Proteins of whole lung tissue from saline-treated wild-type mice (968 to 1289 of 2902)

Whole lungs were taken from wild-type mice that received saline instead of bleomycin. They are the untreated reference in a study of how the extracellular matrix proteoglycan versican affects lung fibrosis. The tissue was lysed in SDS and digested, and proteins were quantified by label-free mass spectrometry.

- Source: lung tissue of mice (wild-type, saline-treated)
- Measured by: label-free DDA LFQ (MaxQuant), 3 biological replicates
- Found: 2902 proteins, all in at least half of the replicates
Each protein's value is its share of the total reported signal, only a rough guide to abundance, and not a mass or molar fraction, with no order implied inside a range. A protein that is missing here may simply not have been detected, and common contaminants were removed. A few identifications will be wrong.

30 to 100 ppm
Gene,Name
Abhd12,Lysophosphatidylserine lipase ABHD12
Abhd16a,Phosphatidylserine lipase ABHD16A
Abi1,Abl interactor 1
Ablim1,Actin-binding LIM protein 1
Acadm,"Medium-chain specific acyl-CoA dehydrogenase, mitochondrial"
Acads,"Short-chain specific acyl-CoA dehydrogenase, mitochondrial"
Acox1,Peroxisomal acyl-coenzyme A oxidase 1
Actn2,Alpha-actinin-2
Adgrf5,Adhesion G protein-coupled receptor F5
Adipoq,Adiponectin
Agpat3,1-acyl-sn-glycerol-3-phosphate acyltransferase gamma
Ahsa1,Activator of 90 kDa heat shock protein ATPase homolog 1
Akap9,A kinase anchor protein 9
Aldh9a1,4-trimethylaminobutyraldehyde dehydrogenase
Ano6,Anoctamin-6
Anp32b,Acidic leucine-rich nuclear phosphoprotein 32 family member B
Aoc3,Amine oxidase [copper-containing] 3
Ap1m1,AP-1 complex subunit mu-1
Ap2s1,AP-2 complex subunit sigma
Ap3d1,AP-3 complex subunit delta-1
Apool,MICOS complex subunit Mic27
Arf4,ADP-ribosylation factor 4
Arhgef1,Rho guanine nucleotide exchange factor 1
Arhgef2,Rho guanine nucleotide exchange factor 2
Arhgef7,Rho guanine nucleotide exchange factor 7
Arl1,ADP-ribosylation factor-like protein 1
Arl6ip5,PRA1 family protein 3
Arl8b,ADP-ribosylation factor-like protein 8B
Armc10,Armadillo repeat-containing protein 10
Asl,Argininosuccinate lyase
Asph,Aspartyl/asparaginyl beta-hydroxylase
Aspn,Asporin
Atad1,Outer mitochondrial transmembrane helix translocase
Atic,Bifunctional purine biosynthesis protein ATIC
Atp11a,Phospholipid-transporting ATPase IH
Atp1b1,Sodium/potassium-transporting ATPase subunit beta-1
Atp6v0c,V-type proton ATPase 16 kDa proteolipid subunit c
Atp6v1b2,"V-type proton ATPase subunit B, brain isoform"
Atp6v1h,V-type proton ATPase subunit H
Banf1,Barrier-to-autointegration factor
Blmh,Bleomycin hydrolase
Bsg,Basigin
Cacna2d1,Voltage-dependent calcium channel subunit alpha-2/delta-1
Camp,Cathelicidin antimicrobial peptide
Carmil1,F-actin-uncapping protein LRRC16A
Cbr1,Carbonyl reductase [NADPH] 1
Ccdc47,PAT complex subunit CCDC47
Cd74,H-2 class II histocompatibility antigen gamma chain
Cdc37,Hsp90 co-chaperone Cdc37
Cdc42ep1,Cdc42 effector protein 1
Cdh13,Cadherin-13
Cdipt,CDP-diacylglycerol--inositol 3-phosphatidyltransferase
Cers2,Ceramide synthase 2
Chil3,Chitinase-like protein 3
Clic1,Chloride intracellular channel protein 1
Clint1,Clathrin interactor 1
Cltb,Clathrin light chain B
Col1a2,Collagen alpha-2(I) chain
Col7a1,Collagen alpha-1(VII) chain
Colec12,Collectin-12
Comt,Catechol O-methyltransferase
Cope,Coatomer subunit epsilon
Coro1a,Coronin-1A
Coro1b,Coronin-1B
Coro1c,Coronin-1C
Cox5b,"Cytochrome c oxidase subunit 5B, mitochondrial"
Cpt2,"Carnitine O-palmitoyltransferase 2, mitochondrial"
Cr1l,Complement component receptor 1-like protein
Cryab,Alpha-crystallin B chain
Csnk2a1,Casein kinase II subunit alpha
Cyb5r1,NADH-cytochrome b5 reductase 1
Cybb,NADPH oxidase 2
Cycs,"Cytochrome c, somatic"
Cyp20a1,Cytochrome P450 20A1
Dad1,Dolichyl-diphosphooligosaccharide--protein glycosyltransferase subunit DAD1
Dbt,"Lipoamide acyltransferase component of branched-chain alpha-keto acid dehydrogenase complex, mitochondrial"
Ddx21,Nucleolar RNA helicase 2
Ddx6,Probable ATP-dependent RNA helicase DDX6
Dek,Protein DEK
Dhrs1,Dehydrogenase/reductase SDR family member 1
Dhrs7,Dehydrogenase/reductase SDR family member 7
Dhx15,ATP-dependent RNA helicase DHX15
Diaph1,Protein diaphanous homolog 1
Dnaja1,DnaJ homolog subfamily A member 1
Dnajb11,DnaJ homolog subfamily B member 11
Dnajc3,DnaJ homolog subfamily C member 3
Dnm1l,Dynamin-1-like protein
Dock9,Dedicator of cytokinesis protein 9
Dpysl3,Dihydropyrimidinase-like 3
Dtna,Dystrobrevin alpha
Dync1i2,Cytoplasmic dynein 1 intermediate chain 2
Dync1li2,Cytoplasmic dynein 1 light intermediate chain 2
Dynll1,"Dynein light chain 1, cytoplasmic"
Ece1,Endothelin-converting enzyme 1
Eef1b,Elongation factor 1-beta
Eftud2,116 kDa U5 small nuclear ribonucleoprotein component
Eif2s2,Eukaryotic translation initiation factor 2 subunit 2
Eif3c,Eukaryotic translation initiation factor 3 subunit C
Eif3f,Eukaryotic translation initiation factor 3 subunit F
Eif4a2,Eukaryotic initiation factor 4A-II
Elob,Elongin-B
Emc1,ER membrane protein complex subunit 1
Emd,Emerin
Epn2,Epsin-2
Eprs1,Bifunctional glutamate/proline--tRNA ligase
Eps8l2,Epidermal growth factor receptor kinase substrate 8-like protein 2
Erap1,Endoplasmic reticulum aminopeptidase 1
Ergic1,Endoplasmic reticulum-Golgi intermediate compartment protein 1
Erh,Enhancer of rudimentary homolog
Evpl,Envoplakin
Faf2,FAS-associated factor 2
FAM120A,Constitutive coactivator of PPAR-gamma-like protein 1
Farp1,"FERM, ARHGEF and pleckstrin domain-containing protein 1"
Fermt3,Fermitin family homolog 3
Fhod1,FH1/FH2 domain-containing protein 1
Fkbp1a,Peptidyl-prolyl cis-trans isomerase FKBP1A
Flnc,Filamin-C
Fmnl3,Formin-like protein 3
Fth1,Ferritin heavy chain
Fxr1,RNA-binding protein FXR1
Gatd3,"Glutamine amidotransferase-like class 1 domain-containing protein 3, mitochondrial"
Gde1,Glycerophosphodiester phosphodiesterase 1
Git1,ARF GTPase-activating protein GIT1
Glyr1,Cytokine-like nuclear factor N-PAC
Gnai3,Guanine nucleotide-binding protein G(i) subunit alpha-3
Gng2,Guanine nucleotide-binding protein G(I)/G(S)/G(O) subunit gamma-2
Gsdma/Gsdma2/Gsdma3,Gasdermin-A
Gstt1,Glutathione S-transferase theta-1
Hacd3,Very-long-chain (3R)-3-hydroxyacyl-CoA dehydratase 3
Hal,Histidine ammonia-lyase
Hdac1,Histone deacetylase 1
Hdgf,Hepatoma-derived growth factor
Hint1,Adenosine 5'-monophosphoramidase HINT1
Hmga1,High mobility group protein HMG-I/HMG-Y
Hmox2,Heme oxygenase 2
Hnrnpab,Heterogeneous nuclear ribonucleoprotein A/B
Hnrnpll,Heterogeneous nuclear ribonucleoprotein L-like
Hp,Haptoglobin
Idh3g,"Isocitrate dehydrogenase [NAD] subunit gamma 1, mitochondrial"
Igf2r,Cation-independent mannose-6-phosphate receptor
Igfbp7,Insulin-like growth factor-binding protein 7
Inpp5a,Inositol polyphosphate-5-phosphatase A
Ipo5,Importin-5
Irgm1,Immunity-related GTPase family M protein 1
Ivd,"Isovaleryl-CoA dehydrogenase, mitochondrial"
Jmjd7/Pla2g4b,Bifunctional peptidase and (3S)-lysyl hydroxylase Jmjd7
Ktn1,Kinectin
Lactb,"Serine beta-lactamase-like protein LACTB, mitochondrial"
Lamtor1,Ragulator complex protein LAMTOR1
Lgals9,Galectin-9
Lnpep,Leucyl-cystinyl aminopeptidase
Lonp1,"Lon protease homolog, mitochondrial"
Lrba,Lipopolysaccharide-responsive and beige-like anchor protein
Lrpap1,Alpha-2-macroglobulin receptor-associated protein
Lrrc8c,Volume-regulated anion channel subunit LRRC8C
Lta4h,Leukotriene A-4 hydrolase
Lxn,Latexin
Lyz1,Lysozyme C-1
Magi3,"Membrane-associated guanylate kinase, WW and PDZ domain-containing protein 3"
Man2a1,Alpha-mannosidase 2
Manf,Mesencephalic astrocyte-derived neurotrophic factor
Mapk1,Mitogen-activated protein kinase 1
Mgst3,"Glutathione S-transferase 3, mitochondrial"
Mpp2,MAGUK p55 subfamily member 2
Mta2,Metastasis-associated protein MTA2
Mthfd1,"C-1-tetrahydrofolate synthase, cytoplasmic"
Mxra8,Matrix remodeling-associated protein 8
Mybbp1a,Myb-binding protein 1A
Myl12a,"Myosin, light chain 12A, regulatory, non-sarcomeric"
Myo18a,Unconventional myosin-XVIIIa
Myo5b,Unconventional myosin-Vb
Naca,Nascent polypeptide-associated complex subunit alpha
Naxd,ATP-dependent (S)-NAD(P)H-hydrate dehydratase
Ncald,Neurocalcin-delta
Ncstn,Nicastrin
Ndufa13,NADH dehydrogenase [ubiquinone] 1 alpha subcomplex subunit 13
Ndufa5,NADH dehydrogenase [ubiquinone] 1 alpha subcomplex subunit 5
Ndufa6,NADH dehydrogenase [ubiquinone] 1 alpha subcomplex subunit 6
Ndufa8,NADH dehydrogenase [ubiquinone] 1 alpha subcomplex subunit 8
Ndufb10,NADH dehydrogenase [ubiquinone] 1 beta subcomplex subunit 10
Ndufb4,NADH dehydrogenase [ubiquinone] 1 beta subcomplex subunit 4
Ndufb5,"NADH dehydrogenase [ubiquinone] 1 beta subcomplex subunit 5, mitochondrial"
Ndufb7,NADH dehydrogenase [ubiquinone] 1 beta subcomplex subunit 7
Ndufb9,NADH dehydrogenase [ubiquinone] 1 beta subcomplex subunit 9
Ndufs4,"NADH dehydrogenase [ubiquinone] iron-sulfur protein 4, mitochondrial"
Ndufv2,"NADH dehydrogenase [ubiquinone] flavoprotein 2, mitochondrial"
Nedd4,E3 ubiquitin-protein ligase NEDD4
Nek1,Serine/threonine-protein kinase Nek1
Nherf1,Na(+)/H(+) exchange regulatory cofactor NHE-RF1
Nomo1,BOS complex subunit NOMO1
Nup160,Nuclear pore complex protein Nup160
Ocln,Occludin
Otub1,Ubiquitin thioesterase OTUB1
Pa2g4,Proliferation-associated protein 2G4
Paics,Bifunctional phosphoribosylaminoimidazole carboxylase/phosphoribosylaminoimidazole succinocarboxamide synthetase
Pak2,Serine/threonine-protein kinase PAK 2
Pald1,Paladin
Palm,Paralemmin-1
Pals1,Protein PALS1
Parp1,Poly [ADP-ribose] polymerase
Pccb,"Propionyl-CoA carboxylase beta chain, mitochondrial"
Pdcd10,Programmed cell death protein 10
Pds5b,Sister chromatid cohesion protein PDS5 homolog B
Pebp1,Phosphatidylethanolamine-binding protein 1
Pgam1,Phosphoglycerate mutase 1
Phf2/Phf8,Lysine-specific demethylase PHF2
Pla2g4f,Cytosolic phospholipase A2 zeta
Plpp1,Phospholipid phosphatase 1
Plscr1,Phospholipid scramblase 1
Plscr3,Phospholipid scramblase 3
Pnp,Purine nucleoside phosphorylase
Pon2,Serum paraoxonase/arylesterase 2
Ppic,Peptidyl-prolyl cis-trans isomerase C
Ppp1ca,Serine/threonine-protein phosphatase PP1-alpha catalytic subunit
Ppp2r5d,Serine/threonine-protein phosphatase 2A 56 kDa regulatory subunit
Ppp3ca/Ppp3cb,Protein phosphatase 3 catalytic subunit alpha
Prpf19,Pre-mRNA-processing factor 19
Prps2,Ribose-phosphate pyrophosphokinase 2
Psip1,PC4 and SFRS1-interacting protein
Psma2,Proteasome subunit alpha type-2
Psma3,Proteasome subunit alpha type-3
Psma4,Proteasome subunit alpha type-4
Psmb1,Proteasome subunit beta type-1
Psmb3,Proteasome subunit beta type-3
Psmc1,26S proteasome regulatory subunit 4
Psmc4,26S proteasome regulatory subunit 6B
Psmc6,26S proteasome regulatory subunit 10B
Psmd1,26S proteasome non-ATPase regulatory subunit 1
Psmd13,26S proteasome non-ATPase regulatory subunit 13
Psmd2,26S proteasome non-ATPase regulatory subunit 2
Psmd3,26S proteasome non-ATPase regulatory subunit 3
Ptprc,Receptor-type tyrosine-protein phosphatase C
Pycr2,Pyrroline-5-carboxylate reductase 2
Pygb,"Glycogen phosphorylase, brain form"
Rab27a,Ras-related protein Rab-27A
Rap2a,Ras-related protein Rap-2a
Rap2c,Ras-related protein Rap-2c
Rars1,"Arginine--tRNA ligase, cytoplasmic"
Rbm39,RNA-binding protein 39
Rdh11,Retinol dehydrogenase 11
Rhot1,Mitochondrial Rho GTPase 1
Rpl32,Large ribosomal subunit protein eL32
Rpl35,Large ribosomal subunit protein uL29
Safb,Scaffold attachment factor B1
Scamp1,Secretory carrier-associated membrane protein 1
Scel,Sciellin
Sdhc,"Succinate dehydrogenase cytochrome b560 subunit, mitochondrial"
Sec31a,Protein transport protein Sec31A
Sec62,Translocation protein SEC62
Sec63,Translocation protein SEC63 homolog
Septin4,Septin-4
Septin9,Septin-9
Set,Protein SET
Sf3b1,Splicing factor 3B subunit 1
Sf3b3,Splicing factor 3B subunit 3
Sgcd,Delta-sarcoglycan
Sh3bgrl,Adapter Sh3bgrl
Sh3bgrl3,SH3 domain-binding glutamic acid-rich-like protein 3
Sh3glb1,Endophilin-B1
Shank3,SH3 and multiple ankyrin repeat domains protein 3
Sil1,Nucleotide exchange factor SIL1
Slc12a2,Solute carrier family 12 member 2
Slc25a13,"Electrogenic aspartate/glutamate antiporter SLC25A13, mitochondrial"
Slc43a3,Equilibrative nucleobase transporter 1
Smarcc2,SWI/SNF complex subunit SMARCC2
Smc1a,Structural maintenance of chromosomes protein 1A
Smpd2,Sphingomyelin phosphodiesterase 2
Snrnp200,U5 small nuclear ribonucleoprotein 200 kDa helicase
Snrpd1,Small nuclear ribonucleoprotein Sm D1
Sntb1,Beta-1-syntrophin
Snu13,NHP2-like protein 1
Snx1,Sorting nexin-1
Snx3,Sorting nexin-3
Snx6,Sorting nexin-6
Sod3,Extracellular superoxide dismutase [Cu-Zn]
Spata18,Mitochondria-eating protein
Spr,Sepiapterin reductase
Src,Proto-oncogene tyrosine-protein kinase Src
Ssb,Lupus La protein homolog
St13,Hsc70-interacting protein
Stat1,Signal transducer and activator of transcription 1
Stim1,Stromal interaction molecule 1
Stk24,Serine/threonine-protein kinase 24
Stoml2,"Stomatin-like protein 2, mitochondrial"
Stx4,Syntaxin-4
Stxbp3,Syntaxin-binding protein 3
Sub1,Activated RNA polymerase II transcriptional coactivator p15
Syne1,Nesprin-1
Syngr2,Synaptogyrin-2
Taok3,Serine/threonine-protein kinase TAO3
Tecr,Very-long-chain enoyl-CoA reductase
Tekt4,Tektin-4
Tgfbi,Transforming growth factor-beta-induced protein ig-h3
Thbs1,Thrombospondin-1
Thrap3,Thyroid hormone receptor-associated protein 3
Thy1,Thy-1 membrane glycoprotein
Tm9sf2,Transmembrane 9 superfamily member 2
Tm9sf3,Transmembrane 9 superfamily member 3
Tmed4,Transmembrane emp24 domain-containing protein 4
Tmem30a,Cell cycle control protein 50A
Tmem33,Transmembrane protein 33
Tnnt2,"Troponin T, cardiac muscle"
Tomm22,Mitochondrial import receptor subunit TOM22 homolog
Tor1aip1,Torsin-1A-interacting protein 1
Tpd52,Tumor protein D52
Tpp1,Tripeptidyl-peptidase 1
Tra2b,Transformer-2 protein homolog beta
Tspan15,Tetraspanin-15
Tst,Thiosulfate sulfurtransferase
Tubb4a,Tubulin beta-4A chain
Twf1,Twinfilin-1
Ubtf,Nucleolar transcription factor 1
Upf1,Regulator of nonsense transcripts 1
Uqcrh,"Cytochrome b-c1 complex subunit 6, mitochondrial"
Vars1,Valine--tRNA ligase
Vps13c,Intermembrane lipid transfer protein VPS13C
Xpnpep2,Xaa-Pro aminopeptidase 2
Xpo1,Exportin-1
Yes1,Tyrosine-protein kinase Yes
Ykt6,Synaptobrevin homolog YKT6
Ywhag,14-3-3 protein gamma
Zmpste24,CAAX prenyl protease 1 homolog